Title: Proteome of mock-infected primary human renal proximal tubule epithelial cells at 12 hours (1 to 492 of 6400)

These primary human renal proximal tubule epithelial cells were mock infected and harvested 12 hours later. They served as the earliest uninfected control in a time course comparing BK polyomavirus with UV-inactivated virus, which can enter cells but cannot express its genes. Whole-cell lysates were quantified by tandem mass tag labelling with MS3 readout.

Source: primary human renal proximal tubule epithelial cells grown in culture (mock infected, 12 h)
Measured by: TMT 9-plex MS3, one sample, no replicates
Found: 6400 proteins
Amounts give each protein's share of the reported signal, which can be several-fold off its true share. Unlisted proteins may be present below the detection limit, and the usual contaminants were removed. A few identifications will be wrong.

symbol	share (%)
AHNAK	1.9
MYH9	0.94
PLEC	0.73
FLNA	0.64
PKM	0.56
SPTAN1	0.49
ENO1	0.47
VIM	0.46
HSPA8	0.44
GAPDH	0.44
PFN1	0.38
ACTN4	0.38
SPTBN1	0.36
HSP90AA1	0.36
VCL	0.36
EEF2	0.36
TLN1	0.35
FLNB	0.34
DYNC1H1	0.29
NME1-NME2	0.29
HSP90AB1	0.27
MSN	0.27
P4HB	0.26
HSPA5	0.26
TUBA1C	0.26
TUBB3	0.26
MYH10	0.25
HSP90B1	0.24
MAP4	0.24
LDHA	0.23
CNDP2	0.23
EEF1A1	0.23
PDIA4	0.23
EZR	0.22
ACTA2	0.22
TPI1	0.22
HSPA9	0.21
TGM2	0.2
CANX	0.2
MACF1	0.2
ACTN1	0.2
ACLY	0.19
ALDOA	0.19
LMNA	0.19
PDIA3	0.19
PRKDC	0.19
ATP5F1A	0.19
FLNC	0.19
AHNAK2	0.18
EPRS1	0.18
IQGAP1	0.18
CLTC	0.18
MVP	0.17
AKAP12	0.17
RPL5	0.17
STIP1	0.17
ANXA4	0.16
RPL3	0.16
HSPD1	0.16
RPS3	0.16
PGAM1	0.16
FASN	0.16
CAPNS1	0.16
LGALS1	0.16
SYNE2	0.16
CAP1	0.16
FN1	0.16
PRDX1	0.15
GCN1	0.15
LDHB	0.15
TKT	0.15
MDH2	0.15
CCT8	0.15
CAST	0.15
TUBB4B	0.15
NCL	0.15
EEF1G	0.14
GPI	0.14
CCT5	0.14
ANPEP	0.14
LRPPRC	0.14
CSTB	0.14
CCT2	0.13
PDCD6IP	0.13
RPS4X	0.13
PGK1	0.13
MTHFD1	0.13
ITGA3	0.13
NNT	0.13
NEFM	0.13
ATP5F1B	0.13
PGK2	0.13
RPL32	0.13
CFL1	0.12
RRBP1	0.12
PFKP	0.12
HSPA4	0.12
TAGLN2	0.12
TUFM	0.12
TLN2	0.12
YWHAE	0.12
XRCC6	0.12
ANXA6	0.12
RPL13A	0.12
TPM1	0.12
MAP1B	0.11
VDAC1	0.11
RPN1	0.11
RPS9	0.11
EIF3A	0.11
HDLBP	0.11
H4C1	0.11
TPR	0.11
HNRNPM	0.11
IMMT	0.11
ILF3	0.11
COPA	0.11
RPL8	0.11
ATP1A1	0.11
RPS3A	0.11
RPL19	0.11
TPT1	0.11
KTN1	0.1
ITGB1	0.1
DBI	0.1
HADHA	0.1
RPL4	0.1
RPL10	0.1
NNMT	0.1
CCT3	0.1
SRP14	0.1
MYL6	0.1
TALDO1	0.1
PYGB	0.1
CALR	0.099
WDR1	0.099
EIF4G1	0.098
CCT4	0.097
GNS	0.097
SFPQ	0.097
RPS13	0.097
S100A6	0.096
PRDX6	0.096
HMGB1	0.096
VCP	0.094
ATP5F1C	0.094
ANXA1	0.094
ANXA5	0.094
RPS6	0.094
CTSB	0.093
TES	0.093
G6PD	0.091
UBA1	0.091
NIBAN2	0.091
HEXB	0.091
HNRNPA2B1	0.091
PPIA	0.091
NPM1	0.091
RPS2	0.09
SND1	0.09
EEA1	0.089
HNRNPU	0.089
ARPC2	0.088
XRCC5	0.087
ATP2A2	0.087
ECHS1	0.087
RPS10	0.086
SQOR	0.086
CCT6A	0.086
BCAP31	0.085
RPL17	0.084
HNRNPK	0.084
NONO	0.084
RPL35A	0.082
RPL34	0.082
ACO2	0.082
LTA4H	0.082
AMACR	0.081
PRDX5	0.081
NPEPPS	0.081
RPLP0	0.081
PA2G4	0.08
RPL18A	0.08
CAPN2	0.08
UBA6	0.08
PLIN3	0.079
CS	0.079
IARS1	0.079
CALD1	0.079
ADH5	0.079
ST13	0.079
SEPTIN9	0.078
SEC31A	0.078
RPL6	0.077
CD44	0.077
RPL23A	0.076
CTNND1	0.075
HNRNPAB	0.075
CBR1	0.075
RANBP2	0.075
AP2B1	0.075
PLCB4	0.075
PSMD1	0.073
HSD17B4	0.073
GOLGA4	0.073
HSPE1	0.073
TXN	0.073
VPS4B	0.073
GSTO1	0.072
IMPDH2	0.072
GOLGB1	0.072
AK2	0.072
DDX21	0.072
GARS1	0.072
SLC25A24	0.072
CORO1C	0.072
UBR4	0.071
PFKM	0.071
CTTN	0.071
HADHB	0.071
NAMPT	0.071
SNRNP200	0.071
LGALS3	0.07
TJP1	0.07
RPL36A	0.07
TOMM70	0.07
TRIM28	0.07
GSN	0.07
IDH2	0.07
COPG1	0.069
DCTN1	0.069
TFRC	0.069
EPHX1	0.069
PARP4	0.069
UGGT1	0.069
EIF4B	0.069
CCT7	0.069
EIF5A	0.068
GLUD1	0.068
HNRNPC	0.066
EIF5B	0.066
FKBP4	0.066
PRRC2C	0.066
PABPC1	0.066
AHCY	0.065
ACTB	0.065
LAP3	0.065
DPP4	0.065
RPL26	0.065
PYGL	0.065
PRPF8	0.064
EPB41L2	0.064
RPS15	0.064
DECR1	0.064
MYO1C	0.064
GLOD4	0.064
DHX9	0.064
RPS11	0.064
HSPH1	0.063
COPB2	0.063
DDX17	0.063
SAR1B	0.063
OLA1	0.063
RPL27	0.063
SHMT2	0.062
ESD	0.062
CTNNA1	0.062
TOP1	0.062
TJP2	0.062
ANXA2	0.062
EIF4A1	0.062
HUWE1	0.062
PSMC4	0.062
DDX3X	0.062
THBS1	0.062
SYNCRIP	0.062
NHERF1	0.062
RPL27A	0.061
AP2A1	0.061
PSMD2	0.061
FLII	0.061
ANP32A	0.061
HSPB1	0.061
HNRNPR	0.061
DHX15	0.061
AKR1C3	0.061
RPS23	0.061
HKDC1	0.061
RPL31	0.06
SEPTIN2	0.06
TNC	0.06
SSB	0.06
IDH1	0.06
EIF2S2	0.059
PHB2	0.059
ITGAV	0.059
ACAT1	0.059
MYLK	0.059
SMS	0.059
GFPT1	0.059
HIST1H2BN	0.059
RPL7	0.059
PARP1	0.059
CKAP5	0.059
CHMP2A	0.058
HNRNPL	0.058
EIF3I	0.058
RPL13	0.058
GLRX3	0.058
PRKCSH	0.058
NUDC	0.058
CLIC4	0.058
CORO1B	0.057
YARS1	0.057
CRYZ	0.057
PABPC4	0.057
EEF1D	0.057
NAP1L1	0.056
LARS1	0.056
ACADM	0.056
DLD	0.056
PAFAH1B1	0.056
ATIC	0.056
TCP1	0.056
PSMD3	0.056
TP53BP1	0.056
NIBAN1	0.056
FSCN1	0.056
RPS19	0.055
SPATS2L	0.055
GALNT2	0.055
CKAP4	0.055
FKBP5	0.055
MYO1B	0.055
TWF1	0.055
H3C1	0.055
LYPLA2	0.055
COX4I1	0.054
RARS1	0.054
DDB1	0.054
RCN1	0.054
UTRN	0.054
EIF4G2	0.054
DBN1	0.054
RBMX	0.054
IGF2R	0.053
YWHAZ	0.053
YWHAH	0.053
VAPA	0.053
SCP2	0.053
SERPINH1	0.053
VPS13C	0.053
LAMA5	0.053
CACYBP	0.053
HYOU1	0.053
COPB1	0.053
NUMA1	0.053
TXNDC5	0.053
SET	0.053
PDCD11	0.053
CLIP1	0.053
SCEL	0.053
HNRNPD	0.052
CDC42BPB	0.052
EFTUD2	0.052
YWHAG	0.052
ALDH4A1	0.052
VDAC3	0.052
RPL11	0.052
FH	0.052
RPL10A	0.052
AARS1	0.052
ENPEP	0.052
CAND1	0.051
TRIM25	0.051
PGD	0.051
TNIK	0.051
SLC25A3	0.051
AFG3L2	0.051
NSF	0.051
ATP5PB	0.051
FARSB	0.051
AK4	0.05
GLS	0.05
LACTB2	0.05
UGP2	0.05
PPIB	0.05
AP2M1	0.05
ZYX	0.05
GOT2	0.05
ARCN1	0.05
MKI67	0.049
CD2AP	0.049
PPA2	0.049
PSMA7	0.048
TPM3	0.048
OPTN	0.048
ACO1	0.048
GSPT1	0.048
RPS12	0.048
IVD	0.048
EHD2	0.048
ACIN1	0.048
PSMC3	0.048
PSMD4	0.048
RTCB	0.048
SNRNP70	0.048
RPN2	0.048
CAPZB	0.048
BANF1	0.048
ARHGAP29	0.048
GBE1	0.048
ITGB3	0.048
PITRM1	0.047
PCBP2	0.047
H3BN98	0.047
RPS7	0.047
RPS5	0.047
ZC3HAV1	0.047
ERP29	0.047
LONP1	0.047
RPS27A	0.047
ATP6V1E1	0.047
SYNE1	0.047
NDUFS1	0.047
CASK	0.047
APEX1	0.047
BICC1	0.047
SORD	0.046
SF3A1	0.046
ATP6V1F	0.046
ACTR2	0.046
HNRNPUL2	0.046
PTPN11	0.046
VPS35	0.046
HNRNPA3	0.046
SMC1A	0.046
PRDX2	0.046
ACSL1	0.046
ILK	0.046
CNN2	0.045
FUCA1	0.045
AKAP9	0.045
PARK7	0.045
SUPT16H	0.045
UGDH	0.045
TMED10	0.045
DARS1	0.045
ASL	0.045
RUVBL2	0.045
GANAB	0.045
OCIAD2	0.044
PCCA	0.044
KHDRBS1	0.044
FERMT2	0.044
PAICS	0.044
ATXN2L	0.044
CPD	0.044
GBA1	0.044
MET	0.044
RAD50	0.044
EHHADH	0.044
CHMP4B	0.043
CAPN1	0.043
PLEKHA5	0.043
GART	0.043
EIF2S3	0.043
SERBP1	0.043
STAT1	0.043
LIMA1	0.043
PSAT1	0.043
ALDH18A1	0.043
MAOA	0.043
MYL6B	0.043
MAPK1	0.043
GCC2	0.043
TNKS1BP1	0.043
LAMB1	0.043
CDC42	0.042
MATR3	0.042
ALDH1A2	0.042
UBTF	0.042
FARP1	0.042
HNRNPF	0.042
ARPC1B	0.042
GDA	0.042
GNB2	0.042
USO1	0.042
SNX2	0.042
ACADVL	0.042
PSMD14	0.042
SNX6	0.042

Cytoskeletal scaffolds, glycolytic enzymes (PKM, enolase, GAPDH, triosephosphate isomerase), profilin and ER folding enzymes such as protein disulfide-isomerases and calnexin dominate the top of the list. Transglutaminase 2 and vimentin are also prominent, as is common in cultured tubule cells.